Cer 17:1;O2/24:1

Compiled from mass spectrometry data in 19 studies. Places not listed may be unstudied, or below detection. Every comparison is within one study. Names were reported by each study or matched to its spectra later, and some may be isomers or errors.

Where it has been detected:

- liver (Mus musculus)	3 studies
- blood plasma (Mus musculus)	3 studies
- skeletal muscle (Danio rerio)	1 study
- whole body (Haemonchus contortus)	1 study
- subcutaneous adipose tissue (Homo sapiens)	1 study
- visceral adipose tissue (Homo sapiens)	1 study
- bone (Homo sapiens)	1 study
- intestinal lumen (Homo sapiens)	1 study
- stool (Homo sapiens)	1 study
- blood plasma (Homo sapiens)	1 study
- aortic valve (Homo sapiens)	1 study
- MIA PaCa-2 cells (Homo sapiens)	1 study
- PANC-1 cells (Homo sapiens)	1 study
- HT-1080 cells (Homo sapiens)	1 study
- adrenal gland (Mus musculus)	1 study
- ear skin (Mus musculus)	1 study
- heart (Mus musculus)	1 study
- heart ventricle (Mus musculus)	1 study
- bone marrow-derived macrophages (Mus musculus)	1 study
- brain (Mus musculus)	1 study

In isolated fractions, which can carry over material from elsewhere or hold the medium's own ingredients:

- skeletal muscle, mitochondria (Homo sapiens)	1 study
- skeletal muscle, mitochondria (Mus musculus)	1 study
- kidney cortex, mitochondria (Rattus norvegicus)	1 study

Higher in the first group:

- fibrotic vs mildly diseased section [tricuspid aortic valve tissue from female patients with fibro-calcific aortic valve disease]: 4.2x (n=6)
- calcific vs mildly diseased section [tricuspid aortic valve tissue from female patients with fibro-calcific aortic valve disease]: 5.4x (n=6)
- calcific vs mildly diseased section [tricuspid aortic valve tissue from male patients with fibro-calcific aortic valve disease]: 2.4x (n=8)
- calcific vs mildly diseased section [bicuspid aortic valve tissue from female patients with fibro-calcific aortic valve disease]: 4.9x (n=4)
- calcific vs mildly diseased section [bicuspid aortic valve tissue from male patients with fibro-calcific aortic valve disease]: 2.4x (n=4)
- dilated cardiomyopathy vs non-transgenic, both on standard chow [ventricles of 26-week-old female mice]: 1.5x (n=8)
- dilated cardiomyopathy vs non-transgenic, both on standard chow [ventricles of 26-week-old male mice]: 2x (n=7)

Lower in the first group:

- swim training (4 weeks) vs non-swimming [blood plasma of adult male FVB/N mice]: 1.9x (n=6)
- alkylglycerol diet vs standard chow, in dilated cardiomyopathy [blood plasma of 26-week-old female mice]: 3.3x (n=7)
- alkylglycerol diet vs standard chow, in non-transgenic mice [blood plasma of 26-week-old female mice]: 2.8x (n=11)
- alkylglycerol diet vs standard chow, in dilated cardiomyopathy [blood plasma of 26-week-old male mice]: 3.9x (n=8)
- LPS plus IFNγ vs untreated [bone marrow-derived macrophages from mice]: 5.4x (n=4)